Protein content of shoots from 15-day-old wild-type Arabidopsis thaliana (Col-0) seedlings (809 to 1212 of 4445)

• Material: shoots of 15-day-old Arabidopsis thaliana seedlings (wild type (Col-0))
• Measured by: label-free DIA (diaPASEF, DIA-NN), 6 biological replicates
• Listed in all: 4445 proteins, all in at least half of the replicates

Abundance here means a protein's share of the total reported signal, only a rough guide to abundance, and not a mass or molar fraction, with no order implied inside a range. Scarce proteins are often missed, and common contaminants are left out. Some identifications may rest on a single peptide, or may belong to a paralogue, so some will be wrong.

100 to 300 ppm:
ABC transporter F family member 3 (ABCF3) [Q8H0V6]; ABC transporter G family member 32 (ABCG32) [O81016]; ABC transporter G family member 34 (ABCG34) [Q7PC87]; ABC transporter G family member 35 (ABCG35) [Q7PC86]; Acyl-CoA-binding domain-containing protein 6 (ACBP6) [P57752]; Acetyl-coenzyme A carboxylase carboxyl transferase subunit beta, chloroplastic (accD) [P56765]; ATP-citrate synthase alpha chain protein 1 (ACLA-1) [Q9SGY2]; ATP-citrate synthase alpha chain protein 3 (ACLA-3) [O80526]; ATP-citrate synthase beta chain protein 1 (ACLB-1) [Q9C522]; Aconitate hydratase 1 (ACO1) [Q42560]; 1-aminocyclopropane-1-carboxylate oxidase 4 (ACO4) [Q06588]; ACT domain-containing protein ACR12 (ACR12) [Q9LZ23]; Acetyl-coenzyme A synthetase, chloroplastic/glyoxysomal (ACS) [B9DGD6]; Putative peroxisomal acyl-coenzyme A oxidase 1.2 (ACX1.2) [Q9ZQP2]; Actin-depolymerizing factor 2 (ADF2) [Q39251]; Actin-depolymerizing factor 8 (ADF8) [Q570Y6]; Alanine--glyoxylate aminotransferase 2 homolog 1, mitochondrial (AGT2) [Q940M2]; ATPase 2, plasma membrane-type (AHA2) [P19456]; ATPase 4, plasma membrane-type (AHA4) [Q9SU58]; ATPase 7, plasma membrane-type (AHA7) [Q9LY32]; ATPase 8, plasma membrane-type (AHA8) [Q9M2A0]; Anaerobic nitrite reductase AHB2 (AHB2) [O24521]; Protein AIG2 B (AIG2B) [Q9MBH2]; AIG2-like protein B (AIG2LB) [Q9FIX1]; Peroxisomal fatty acid beta-oxidation multifunctional protein AIM1 (AIM1) [Q9ZPI6]; Alanine--tRNA ligase (ALATS) [P36428].
Aldehyde dehydrogenase 22A1 (ALDH22A1) [Q0WSF1]; Aldehyde dehydrogenase family 2 member B4, mitochondrial (ALDH2B4) [Q9SU63]; Aldehyde dehydrogenase family 2 member C4 (ALDH2C4) [Q56YU0]; THO complex subunit 4C (ALY3) [Q94EH8]; Aspartic proteinase A1 (APA1) [O65390]; Aminopeptidase M1 (APM1) [Q8VZH2]; L-ascorbate peroxidase 3 (APX3) [Q42564]; L-ascorbate peroxidase S, chloroplastic/mitochondrial (APXS) [Q42592]; Actin-related protein 7 (ARP7) [Q8L4Y5]; Alpha-soluble NSF attachment protein 2 (ASNAP2) [Q9SPE6]; Aspartate aminotransferase, cytoplasmic isozyme 1 (ASP2) [P46645]; Leucine--tRNA ligase, cytoplasmic (At1g09620) [F4I116]; G-type lectin S-receptor-like serine/threonine-protein kinase At1g11303 (At1g11303) [Q9SXB5]; Probable phosphoglucomutase, cytoplasmic 1 (At1g23190) [O49299]; GDSL esterase/lipase At1g29660 (At1g29660) [Q9C7N5]; GDSL esterase/lipase At1g29670 (At1g29670) [Q9C7N4]; Glycine--tRNA ligase, mitochondrial 1 (At1g29880) [O23627]; AP-4 complex subunit epsilon (At1g31730) [Q8L7A9]; Probable aldo-keto reductase 4 (At1g60710) [Q93ZN2]; Coatomer subunit alpha-1 (At1g62020) [Q94A40]; Small ribosomal subunit protein cS23z (At1g68590) [Q9SX22]; Isoflavone reductase homolog P3 (At1g75280) [P52577]; NADH dehydrogenase [ubiquinone] 1 alpha subcomplex subunit 9, mitochondrial (At2g20360) [Q9SK66]; Haloacid dehalogenase-like hydrolase domain-containing protein At2g33255 (At2g33255) [Q8RYE9]; Uncharacterized methyltransferase At2g41040, chloroplastic (At2g41040) [Q0WPT7]; 6,7-dimethyl-8-ribityllumazine synthase, chloroplastic (At2g44050) [O80575].
Thylakoid lumenal 15 kDa protein 1, chloroplastic (At2g44920) [O22160]; 3-phosphoshikimate 1-carboxyvinyltransferase, chloroplastic (At2g45300) [P05466]; Thioredoxin F1, chloroplastic (At3g02730) [Q9XFH8]; Histidine--tRNA ligase, cytoplasmic (At3g02760) [F4IYF8]; Uncharacterized protein At3g06530 (At3g06530) [Q9C8Z4]; Chaperonin CPN60-like 2, mitochondrial (At3g13860) [Q93ZM7]; Dihydrolipoyllysine-residue acetyltransferase component 2 of pyruvate dehydrogenase complex, mitochondrial (At3g13930) [Q8RWN9]; Lectin-like protein At3g16530 (At3g16530) [Q9LK72]; Glutathione reductase, cytosolic (At3g24170) [P48641]; Nascent polypeptide-associated complex subunit alpha-like protein 2 (At3g49470) [Q94JX9]; Probable proteasome inhibitor (At3g53970) [Q9M330]; Phenylalanine--tRNA ligase, chloroplastic/mitochondrial (At3g58140) [Q94K73]; Uncharacterized protein At3g61260 (At3g61260) [Q9M2D8]; Thylakoid lumenal 19 kDa protein, chloroplastic (At3g63540) [P82658]; Auxilin-related protein 2 (At4g12770) [Q0WQ57]; FAM10 family protein At4g22670 (At4g22670) [Q93YR3]; Uncharacterized protein At4g28440 (At4g28440) [O49453]; Nucleoid-associated protein At4g30620, chloroplastic (At4g30620) [Q9M098]; Coatomer subunit beta-1 (At4g31480) [Q9SV21]; Haloacid dehalogenase-like hydrolase domain-containing protein At4g39970 (At4g39970) [Q680K2]; Tropinone reductase homolog At5g06060 (At5g06060) [Q9LHT0]; Succinate--CoA ligase [ADP-forming] subunit alpha-1, mitochondrial (At5g08300) [P68209]; BIIDXI-like protein At5g11420 (At5g11420) [Q9LYE7]; Serine--tRNA ligase, cytoplasmic (At5g27470) [Q39230]; ATP synthase subunit delta', mitochondrial (At5g47030) [Q96252]; Adenylate kinase 2, chloroplastic (At5g47840) [Q9FIJ7].
Uncharacterized protein At5g48480 (At5g48480) [Q9LV66]; Probable NADH dehydrogenase [ubiquinone] 1 alpha subcomplex subunit 5, mitochondrial (At5g52840) [Q9FLX7]; Thylakoid lumenal 15.0 kDa protein 2, chloroplastic (At5g52970) [Q9LVV5]; Dihydrolipoyllysine-residue succinyltransferase component of 2-oxoglutarate dehydrogenase complex 1, mitochondrial (At5g55070) [Q9FLQ4]; Chaperone protein dnaJ 2 (ATJ2) [P42825]; Probable pterin-4-alpha-carbinolamine dehydratase, chloroplastic (ATP1) [Q9LU63]; ATP synthase subunit a, chloroplastic (atpI) [P56758]; Glycerol-3-phosphate acyltransferase, chloroplastic (ATS1) [Q43307]; Serine/threonine protein phosphatase 2A regulatory subunit B''beta (B''BETA/B''GAMMA) [Q5QIT3]; BAG family molecular chaperone regulator 7 (BAG7) [Q9LVA0]; Sodium/pyruvate cotransporter BASS2, chloroplastic (BASS2) [Q1EBV7]; Branched-chain-amino-acid aminotransferase 3, chloroplastic (BCAT3) [Q9M401]; Biotin carboxyl carrier protein of acetyl-CoA carboxylase 1, chloroplastic (BCCP1) [Q42533]; Beta-glucosidase 22 (BGLU22) [Q9C8Y9]; Heat shock 70 kDa protein BIP1 (BIP1) [Q9LKR3]; Protein BOBBER 1 (BOB1) [Q9LV09]; Basic transcription factor 3 (BTF3) [Q9SMW7]; Protein BTR1 (BTR1) [Q9LZ82]; Cinnamyl alcohol dehydrogenase 4 (CAD4) [P48523]; Callose synthase 1 (CALS1) [Q9AUE0]; Callose synthase 10 (CALS10) [Q9SJM0]; Signal recognition particle 43 kDa protein, chloroplastic (CAO) [O22265]; Carbamoyl phosphate synthase small chain, chloroplastic (CARA) [Q9LVW7]; Carbamoyl phosphate synthase arginine-specific large chain, chloroplastic (CARB) [Q42601]; Catalase-1 (CAT1) [Q96528]; CBBY-like protein (CBBY) [Q94K71].
CBS domain-containing protein CBSX2, chloroplastic (CBSX2) [Q9C5D0]; Protein COFACTOR ASSEMBLY OF COMPLEX C SUBUNIT B CCB1, chloroplastic (CCB1) [Q9LSE4]; Carotenoid 9,10(9',10')-cleavage dioxygenase 1 (CCD1) [O65572]; Caffeoyl-CoA O-methyltransferase 1 (CCOAOMT1) [O49499]; T-complex protein 1 subunit beta (CCT2) [Q940P8]; T-complex protein 1 subunit gamma (CCT3) [Q84WV1]; T-complex protein 1 subunit delta (CCT4) [Q9LV21]; T-complex protein 1 subunit epsilon (CCT5) [O04450]; Magnesium-chelatase subunit ChlH, chloroplastic (CHLH) [Q9FNB0]; Magnesium-chelatase subunit ChlI-2, chloroplastic (CHLI2) [Q5XF33]; Polyadenylate-binding protein-interacting protein 3 (CID3) [Q8L793]; Protein CHLOROPLAST J-LIKE DOMAIN 1, chloroplastic (CJD1) [Q93WG3]; Casein kinase II subunit alpha-3 (CKA3) [O64817]; Chaperone protein ClpC2, chloroplastic (CLPC2) [Q9SXJ7]; Chloroplastic ATP-dependent Clp protease proteolytic subunit 1 (clpP1) [P56772]; ATP-dependent Clp protease proteolytic subunit-related protein 2, chloroplastic (CLPR2) [Q9XJ36]; ATP-dependent Clp protease proteolytic subunit-related protein 3, chloroplastic (CLPR3) [Q8L770]; ATP-dependent Clp protease ATP-binding subunit CLPT1, chloroplastic (CLPT1) [Q93WL3]; ATP-dependent Clp protease ATP-binding subunit CLPT2, chloroplastic (CLPT2) [Q8GW78]; Probable calcium-binding protein CML13 (CML13) [Q94AZ4]; Probable calcium-binding protein CML14 (CML14) [Q8VZ50]; Calnexin homolog 1 (CNX1) [P29402]; Cytochrome c oxidase subunit 2 (COX2) [P93285]; RNA-binding protein CP31B, chloroplastic (CP31B) [Q9FGS0]; Cell division protein FtsY homolog, chloroplastic (CPFTSY) [O80842]; Cellulose synthase-like protein D4 (CSLD4) [Q9SZL9].
Cold shock domain-containing protein 4 (CSP4) [Q38896]; Citrate synthase 4, mitochondrial (CSY4) [P20115]; Peptidyl-prolyl cis-trans isomerase CYP19-2 (CYP19-2) [Q9SKQ0]; Peptidyl-prolyl cis-trans isomerase CYP19-4 (CYP19-4) [Q8LDP4]; Peptidyl-prolyl cis-trans isomerase CYP20-1 (CYP20-1) [Q9SP02]; Peptidyl-prolyl cis-trans isomerase CYP21-2 (CYP21-2) [Q8L8W5]; Peptidyl-prolyl cis-trans isomerase CYP28, chloroplastic (CYP28) [O65220]; Peptidyl-prolyl cis-trans isomerase CYP37, chloroplastic (CYP37) [P82869]; Cytochrome P450 72A14 (CYP72A14) [Q9LUC6]; Trans-cinnamate 4-monooxygenase (CYP73A5) [P92994]; Cysteine proteinase inhibitor 6 (CYS6) [Q8H0X6]; Cytochrome B5 isoform D (CYTB5-D) [Q9ZWT2]; 4-hydroxy-tetrahydrodipicolinate reductase 2, chloroplastic (DAPB2) [Q8LB01]; Diaminopimelate epimerase, chloroplastic (DAPF) [Q9LFG2]; Remorin (DBP) [O80837]; Protein decapping 5 (DCP5) [Q9C658]; Protease Do-like 1, chloroplastic (DEGP1) [O22609]; Dihydroxy-acid dehydratase, chloroplastic (DHAD) [Q9LIR4]; Phospho-2-dehydro-3-deoxyheptonate aldolase 1, chloroplastic (DHS1) [P29976]; Phospho-2-dehydro-3-deoxyheptonate aldolase 2, chloroplastic (DHS2) [Q00218]; Dirigent protein 20 (DIR20) [Q9C891]; Dicarboxylate transporter 2.1, chloroplastic (DIT2-1) [Q9FMF7]; Protein DJ-1 homolog B (DJ1B) [Q9MAH3]; Divinyl chlorophyllide a 8-vinyl-reductase, chloroplastic (DVR) [Q1H537]; Pyruvate dehydrogenase E1 component subunit alpha-1, mitochondrial (E1 ALPHA) [P52901]; Probable rRNA-processing protein EBP2 homolog (EBP2) [Q9LUJ5].
Very-long-chain enoyl-CoA reductase (ECR) [Q9M2U2]; Ethylene-insensitive protein 2 (EIN2) [Q9S814]; Chorismate synthase, chloroplastic (EMB1144) [P57720]; NADH dehydrogenase [ubiquinone] iron-sulfur protein 1, mitochondrial (EMB1467) [Q9FGI6]; Glutathione reductase, chloroplastic (EMB2360) [P42770]; Dihydrolipoyllysine-residue acetyltransferase component 5 of pyruvate dehydrogenase complex, chloroplastic (EMB3003) [Q9C8P0]; Early nodulin-like protein 17 (ENODL17) [Q39131]; Clathrin interactor EPSIN 2 (EPSIN2) [Q67YI9]; Eukaryotic peptide chain release factor subunit 1-2 (ERF1-2) [Q9LPV8]; Exocyst complex component EXO84C (EXO84C) [Q9SY60]; Expansin-A1 (EXPA1) [Q9C554]; Expansin-A6 (EXPA6) [Q38865]; Expansin-A9 (EXPA9) [Q9LZ99]; Stearoyl-[acyl-carrier-protein] 9-desaturase 7, chloroplastic (FAB2) [O22832]; Omega-6 fatty acid desaturase, chloroplastic (FAD6) [P46312]; Fatty-acid-binding protein 1 (FAP1) [Q9M1X2]; Oleoyl-acyl carrier protein thioesterase 2, chloroplastic (FATA2) [Q9SV64]; Ferredoxin C 1, chloroplastic (FDC1) [O23344]; Fimbrin-2 (FIM2) [O50064]; Peptidyl-prolyl cis-trans isomerase FKBP12 (FKBP12) [Q8LGG0]; Peptidyl-prolyl cis-trans isomerase FKBP13, chloroplastic (FKBP13) [Q9SCY2]; Peptidyl-prolyl cis-trans isomerase FKBP15-2 (FKBP15-2) [Q38936]; Peptidyl-prolyl cis-trans isomerase FKBP62 (FKBP62) [Q38931]; Fasciclin-like arabinogalactan protein 13 (FLA13) [Q9FFH6]; Fasciclin-like arabinogalactan protein 9 (FLA9) [Q9ZWA8]; Protein FLUORESCENT IN BLUE LIGHT, chloroplastic (FLU) [Q940U6].
Bifunctional protein FolD 2 (FOLD2) [Q9LHH7]; NAD(P)H dehydrogenase (quinone) FQR1 (FQR1) [Q9LSQ5]; NADH dehydrogenase [ubiquinone] iron-sulfur protein 4, mitochondrial (FRO1) [Q9FJW4]; Ferredoxin-thioredoxin reductase subunit A2, chloroplastic (FTRA2) [Q8LBP6]; ATP-dependent zinc metalloprotease FTSH 4, mitochondrial (FTSH4) [O80983]; Cell division protein FtsZ homolog 2-1, chloroplastic (FTSZ2-1) [O82533]; Alpha-L-fucosidase 2 (FUC95A) [Q8L7W8]; Fumarate hydratase 1, mitochondrial (FUM1) [P93033]; Gamma carbonic anhydrase 2, mitochondrial (GAMMACA2) [Q9C6B3]; Golgin candidate 5 (GC5) [Q0WVL7]; Glycine cleavage system H protein 3, mitochondrial (GDH3) [Q9LQL0]; Probable glutamyl endopeptidase, chloroplastic (GEP) [Q8VZF3]; Gamma-glutamyl peptidase 1 (GGP1) [Q9M0A7]; Protein GID8 homolog (GID8) [Q84WK5]; Glutamate synthase 1 [NADH], chloroplastic (GLT1) [Q9LV03]; Probable phospholipid hydroperoxide glutathione peroxidase 6, mitochondrial (GPX6) [O48646]; 14-3-3-like protein GF14 upsilon (GRF5) [P42645]; Glutaredoxin-C4 (GRXC4) [Q8LFQ6]; Glutathione S-transferase F2 (GSTF2) [P46422]; Glutathione S-transferase L2, chloroplastic (GSTL2) [Q9M2W2]; Glutathione S-transferase U17 (GSTU17) [Q9FUS8]; Glutathione S-transferase U5 (GSTU5) [P46421]; Glutathione S-transferase U6 (GSTU6) [Q9ZW26]; Tetrapyrrole-binding protein, chloroplastic (GUN4) [Q9LX31]; Alpha-glucan water dikinase 1, chloroplastic (GWD1) [Q9SAC6]; Protein HIGH CHLOROPHYLL FLUORESCENCE PHENOTYPE 173, chloroplastic (HCF173) [Q8W4D6].
ATP phosphoribosyltransferase 2, chloroplastic (HISN1B) [Q8GSJ1]; Heme oxygenase 1, chloroplastic (HO1) [O48782]; 21.7 kDa class VI heat shock protein (HSP21.7) [Q9FIT9]; Heat shock 70 kDa protein 18 (HSP70-18) [Q9C7X7]; Heat shock protein 90-3 (HSP90-3) [P51818]; Heat shock protein 90-6, mitochondrial (HSP90-6) [F4JFN3]; Pyruvate dehydrogenase E1 component subunit alpha-2, mitochondrial (IAR4) [Q8H1Y0]; Translation initiation factor IF3-2, chloroplastic (IF3-2) [O82234]; 3-isopropylmalate dehydrogenase 1, chloroplastic (IMDH1) [Q9FMT1]; 3-isopropylmalate dehydrogenase 3, chloroplastic (IMDH3) [Q9SA14]; Isopentenyl-diphosphate Delta-isomerase I, chloroplastic (IPP1) [Q38929]; Inositol-3-phosphate synthase isozyme 1 (IPS1) [P42801]; 2-C-methyl-D-erythritol 2,4-cyclodiphosphate synthase, chloroplastic (ISPF) [Q9CAK8]; 4-hydroxy-3-methylbut-2-enyl diphosphate reductase, chloroplastic (ISPH) [Q94B35]; Jacalin-related lectin 22 (JAL22) [O80950]; SNF1-related protein kinase catalytic subunit alpha KIN10 (KIN10) [Q38997]; Kinesin-like protein KIN-14A (KIN14A) [Q9LX99]; Protein KINESIN LIGHT CHAIN-RELATED 1 (KLCR1) [O81629]; Long chain acyl-CoA synthetase 4 (LACS4) [Q9T0A0]; Long chain acyl-CoA synthetase 9, chloroplastic (LACS9) [Q9CAP8]; Photosystem I chlorophyll a/b-binding protein 6, chloroplastic (LHCA6) [Q8LCQ4]; Protein LPA3 (LPA3) [Q8H0W0]; Protein LHCP TRANSLOCATION DEFECT (LTD) [Q8VY88]; Diaminopimelate decarboxylase 2, chloroplastic (LYSA2) [Q94A94]; Methyl-CpG-binding domain-containing protein 10 (MBD10) [Q9XI36]; Multiprotein-bridging factor 1a (MBF1A) [Q9SJI8].
DNA replication licensing factor MCM5 (MCM5) [O80786]; Monodehydroascorbate reductase 2 (MDAR2) [Q93WJ8]; Protein MITOFERRINLIKE 1, chloroplastic (MFL1) [Q9FHX2]; MAR-binding filament-like protein 1 (MFP1) [Q9LW85]; MLP-like protein 328 (MLP328) [Q9ZVF3]; Protein MODIFIER OF SNC1 1 (MOS1) [Q9SB63]; Probable steroid-binding protein 3 (MP3) [Q9SK39]; 5-methyltetrahydropteroyltriglutamate--homocysteine methyltransferase 3, chloroplastic (MS3) [Q0WNZ5]; Acyl carrier protein 2, mitochondrial (MTACP2) [O80800]; NADH dehydrogenase [ubiquinone] iron-sulfur protein 3 (NAD9) [Q95748]; NADP-dependent malic enzyme 2 (NADP-ME2) [Q9LYG3]; Acetylglutamate kinase, chloroplastic (NAGK) [Q9SCL7]; TSA1-like protein (NAI2) [Q9LSB4]; Eukaryotic translation initiation factor NCBP (NCBP) [Q9FK59]; Sodium/calcium exchanger NCL (NCL) [Q8L636]; NAD(P)H-quinone oxidoreductase subunit H, chloroplastic (ndhH) [P56753]; NAD(P)H-quinone oxidoreductase subunit I, chloroplastic (ndhI) [P56755]; NAD(P)H-quinone oxidoreductase subunit J, chloroplastic (ndhJ) [P56754]; NAD(P)H-quinone oxidoreductase subunit O, chloroplastic (ndhO) [Q9S829]; NAD(P)H-quinone oxidoreductase subunit S, chloroplastic (ndhS) [Q9T0A4]; NAD(P)H-quinone oxidoreductase subunit U, chloroplastic (ndhU) [Q84VQ4]; Phosphoethanolamine N-methyltransferase 2 (NMT2) [Q944H0]; Protein NRT1/ PTR FAMILY 8.1 (NPF8.1) [Q9M390]; Nodulin-related protein 1 (NRP1) [Q9ZQ80]; Bifunctional dTDP-4-dehydrorhamnose 3,5-epimerase/dTDP-4-dehydrorhamnose reductase (NRS/ER) [Q9LQ04]; Thiohydroximate-O-sulfate sulfur/sulfate-lyase (nitrile-forming) NSP4 (NSP4) [O04316].
Thioredoxin reductase 2 (NTR2) [Q39242]; Light-harvesting complex-like protein OHP2, chloroplastic (OHP2) [Q9FEC1]; Flavone 3'-O-methyltransferase 1 (OMT1) [Q9FK25]; Organellar oligopeptidase A, chloroplastic/mitochondrial (OOP) [Q94AM1]; Oxysterol-binding protein-related protein 3C (ORP3C) [Q93Y40]; Hyperosmolality-gated Ca2+ permeable channel 3.1 (OSCA3.1) [Q9C8G5]; Ornithine transcarbamylase, chloroplastic (OTC) [O50039]; Glutamate--tRNA ligase, chloroplastic/mitochondrial (OVA3) [Q9FEA2]; Proteasome subunit alpha type-6-A (PAA1) [O81146]; Protein IN CHLOROPLAST ATPASE BIOGENESIS, chloroplastic (PAB) [Q94JY0]; Proteasome subunit alpha type-2-A (PAB1) [O23708]; Polyadenylate-binding protein 4 (PAB4) [O22173]; Proteasome subunit alpha type-5-A (PAE1) [O81149]; Pectin acetylesterase 7 (PAE7) [Q940J8]; Proteasome subunit alpha type-3 (PAG1) [O23715]; Probable plastid-lipid-associated protein 13, chloroplastic (PAP13) [Q8S9M1]; Probable plastid-lipid-associated protein 3, chloroplastic (PAP3) [O82291]; Probable plastid-lipid-associated protein 4, chloroplastic (PAP4) [Q9LU85]; Proteasome subunit beta type-7-A (PBB1) [O23710]; Proteasome subunit beta type-3-A (PBC1) [Q9XI05]; Proteasome subunit beta type-2-B (PBD2) [O24633]; Proteasome subunit beta type-5-A (PBE1) [O23717]; Putative pentatricopeptide repeat-containing protein At5g08490 (PCMP-E32) [Q9FNN9]; Protein disulfide isomerase-like 1-4 (PDIL1-4) [Q9FF55]; 3-ketoacyl-CoA thiolase 2, peroxisomal (PED1) [Q56WD9]; Peroxisomal membrane protein 11D (PEX11D) [O80845].
Prefoldin subunit 2 (PFD2) [Q9LJ98]; 6-phosphogluconate dehydrogenase, decarboxylating 3, chloroplastic (PGD3) [Q9FFR3]; Glucose-6-phosphate isomerase, cytosolic (PGIC) [P34795]; Probable 2,3-bisphosphoglycerate-independent phosphoglycerate mutase 2 (PGM2) [Q9M9K1]; Phototropin-1 (PHOT1) [O48963]; Phototropin-2 (PHOT2) [P93025]; Peptidyl-prolyl cis-trans isomerase Pin1 (PIN1) [Q9SL42]; Aquaporin PIP1-1 (PIP1-1) [P61837]; Aquaporin PIP1-3 (PIP1-3) [Q08733]; Probable aquaporin PIP1-4 (PIP1.4) [Q39196]; Plant intracellular Ras-group-related LRR protein 4 (PIRL4) [Q9SVW8]; Plastidial pyruvate kinase 1, chloroplastic (PKP1) [Q9LIK0]; PLAT domain-containing protein 2 (PLAT2) [Q9SIE7]; Phosphomannomutase (PMM) [O80840]; Polyribonucleotide nucleotidyltransferase 1, chloroplastic (PNP1) [Q8GZQ3]; Photosynthetic NDH subunit of subcomplex B 1, chloroplastic (PNSB1) [Q9S9N6]; Photosynthetic NDH subunit of subcomplex B 2, chloroplastic (PNSB2) [Q94AQ8]; Photosynthetic NDH subunit of lumenal location 2, chloroplastic (PNSL2) [Q9XI73]; Photosynthetic NDH subunit of lumenal location 3, chloroplastic (PNSL3) [Q9SGH4]; Gamma-aminobutyrate transaminase POP2, mitochondrial (POP2) [Q94CE5]; Protochlorophyllide reductase A, chloroplastic (PORA) [Q42536]; Serine/threonine-protein phosphatase PP2A-4 catalytic subunit (PP2A4) [P48578]; Serine/threonine-protein phosphatase 2A 65 kDa regulatory subunit A alpha isoform (PP2AA1) [Q38845]; Phosphoenolpyruvate carboxylase 3 (PPC3) [Q84VW9]; PsbP domain-containing protein 1, chloroplastic (PPD1) [O23403]; PsbP domain-containing protein 3, chloroplastic (PPD3) [Q9S720].
PsbP domain-containing protein 5, chloroplastic (PPD5) [P82715]; Protoporphyrinogen oxidase 1, chloroplastic (PPOX1) [P55826]; Photosystem I assembly factor PSA3, chloroplastic (PSA3) [Q9M3C6]; Phosphoserine aminotransferase 1, chloroplastic (PSAT1) [Q96255]; Photosystem II 5 kDa protein, chloroplastic (PSBT) [Q39195]; Large ribosomal subunit protein cL37 (PSRP5) [Q9LER7]; Ras-related protein RABA6a (RABA6A) [Q9C9U7]; Ras-related protein RABE1c (RABE1C) [P28186]; Ras-related protein RABG3f (RABG3F) [Q9LS94]; Small ribosomal subunit protein RACK1y (RACK1B) [Q9C4Z6]; Ubiquitin receptor RAD23d (RAD23D) [Q84L30]; Rubisco accumulation factor 1.1, chloroplastic (RAF1.1) [Q9LKR8]; Ran-binding protein 1 homolog a (RANBP1A) [Q9LMK7]; Protein REDUCED CHLOROPLAST COVERAGE 2 (REC2) [F4JKH6]; Protein RETICULATA-RELATED 4, chloroplastic (RER4) [Q94CJ5]; Probable UDP-arabinopyranose mutase 5 (RGP5) [Q9FFD2]; DEAD-box ATP-dependent RNA helicase 11 (RH11) [Q8LA13]; DEAD-box ATP-dependent RNA helicase 14 (RH14) [Q8H136]; DEAD-box ATP-dependent RNA helicase 22 (RH22) [Q944S1]; DEAD-box ATP-dependent RNA helicase 6 (RH6) [Q94BV4]; Trifunctional UDP-glucose 4,6-dehydratase/UDP-4-keto-6-deoxy-D-glucose 3,5-epimerase/UDP-4-keto-L-rhamnose-reductase RHM1 (RHM1) [Q9SYM5]; Trifunctional UDP-glucose 4,6-dehydratase/UDP-4-keto-6-deoxy-D-glucose 3,5-epimerase/UDP-4-keto-L-rhamnose-reductase RHM2 (RHM2) [Q9LPG6]; U1 small nuclear ribonucleoprotein 70 kDa (RNU1) [Q42404]; Replication protein A 70 kDa DNA-binding subunit A (RPA1A) [Q9SKI4]; Large ribosomal subunit protein uL22y (RPL17B) [P51413]; Large ribosomal subunit protein eL18y (RPL18B) [P42791].
Large ribosomal subunit protein eL34y (RPL34B) [Q9FE65]; Large ribosomal subunit protein bL35c (RPL35) [Q8VZ55]; Large ribosomal subunit protein uL29y (RPL35B) [O80626]; Large ribosomal subunit protein uL2x (RPL8C) [Q42064]; 26S proteasome non-ATPase regulatory subunit 4 homolog (RPN10) [P55034]; 26S proteasome non-ATPase regulatory subunit 14 homolog (RPN11) [Q9LT08]; 26S proteasome non-ATPase regulatory subunit 12 homolog A (RPN5A) [Q9FIB6]; 26S proteasome non-ATPase regulatory subunit 11 homolog (RPN6) [Q9LP45]; 26S proteasome non-ATPase regulatory subunit 6 homolog (RPN7) [Q93Y35]; Small ribosomal subunit protein eS10z (RPS10A) [Q9SW09]; 26S proteasome regulatory subunit 4 homolog A (RPT2A) [Q9SZD4]; 26S proteasome regulatory subunit S10B homolog B (RPT4B) [Q9MAK9]; 26S proteasome regulatory subunit 8 homolog A (RPT6A) [Q9C5U3]; Serine/arginine-rich splicing factor RSZ22 (RSZ22) [O81126]; Reticulon-like protein B1 (RTNLB1) [Q9SUR3]; S-adenosylmethionine synthase 2 (SAM2) [P17562]; Selenium-binding protein 1 (SBP1) [O23264]; Subtilisin-like protease SBT1.7 (SBT1.7) [O65351]; Subtilisin-like protease SBT1.1 (SBTI1.1) [Q84WS0]; Serine/arginine-rich SC35-like splicing factor SCL30A (SCL30A) [Q9LHP2]; Sorbitol dehydrogenase (SDH) [Q9FJ95]; Protein transport protein SEC31 homolog B (SEC31B) [Q8L611]; Protein translocase subunit SECA1, chloroplastic (SECA1) [Q9SYI0]; Splicing factor-like protein 1 (SF1) [Q9LU44]; S-formylglutathione hydrolase (SFGH) [Q8LAS8]; Protein SGT1 homolog B (SGT1B) [Q9SUT5].
SH3 domain-containing protein 1 (SH3P1) [Q9C865]; Monocopper oxidase-like protein SKU5 (SKU5) [Q9SU40]; Protein SUPPRESSOR OF QUENCHING 1, chloroplastic (SOQ1) [Q8VZ10]; 3-isopropylmalate dehydratase small subunit 1 (SSU1) [Q9ZW85]; 3-isopropylmalate dehydratase small subunit 3 (SSU3) [Q9LYT7]; Putative elongation factor TypA-like SVR3, chloroplastic (SVR3) [F4K410]; Synaptotagmin-1 (SYT1) [Q9SKR2]; Protein TIME FOR COFFEE (TIC) [Q94KE2]; Protein TIC 214 (TIC214) [P56785]; Protein TIC 55, chloroplastic (TIC55) [Q9SK50]; Eukaryotic translation initiation factor 3 subunit B (TIF3B1) [Q9C5Z1]; Eukaryotic translation initiation factor 3 subunit E (TIF3E1) [Q9C5Z3]; Eukaryotic translation initiation factor 3 subunit F (TIF3F1) [O04202]; Eukaryotic translation initiation factor 3 subunit I (TIF3I1) [Q38884]; Temperature-induced lipocalin-1 (TIL) [Q9FGT8]; Transmembrane 9 superfamily member 9 (TMN9) [Q9C5N2]; Translocase of chloroplast 159, chloroplastic (TOC159) [O81283]; Protein TOC75-3, chloroplastic (TOC75-3) [Q9STE8]; Tryptophan synthase beta chain 1, chloroplastic (TSB1) [P14671]; Ribonuclease TUDOR 2 (TSN2) [Q9FLT0]; Splicing factor U2af small subunit B (U2AF35B) [Q9FMY5]; Ubiquitin-activating enzyme E1 1 (UBA1) [P93028]; Ubiquitin-conjugating enzyme E2 variant 1D (UEV1D) [Q9SVD7]; Stress-response A/B barrel domain-containing protein UP3 (UP3) [Q9SIP1]; Uracil phosphoribosyltransferase, chloroplastic (UPP) [Q9M336]; UDP-glucuronic acid decarboxylase 1 (UXS1) [Q8VZC0].
UDP-glucuronic acid decarboxylase 3 (UXS3) [Q9FIE8]; Vesicle-associated membrane protein 721 (VAMP721) [Q9ZTW3]; Mitochondrial outer membrane protein porin 2 (VDAC2) [Q9FJX3]; V-type proton ATPase subunit a3 (VHA-a3) [Q8W4S4]; V-type proton ATPase subunit D (VHA-D) [Q9XGM1]; V-type proton ATPase subunit H (VHA-H) [Q9LX65]; Vacuolar protein-sorting-associated protein 33 homolog (VPS33) [Q94KJ7]; WPP domain-containing protein 2 (WPP2) [Q9C500]; Protein XAP5 CIRCADIAN TIMEKEEPER (XCT) [Q8H110]; Probable xyloglucan endotransglucosylase/hydrolase protein 7 (XTH7) [Q8LER3]; Ycf3-interacting protein 1, chloroplastic (Y3IP1) [Q9LU01]; Photosystem I assembly protein Ycf4 (ycf4) [P56788]; Obg-like ATPase 1 (YchF1) [Q9SA73]; Zeaxanthin epoxidase, chloroplastic (ZEP) [Q9FGC7].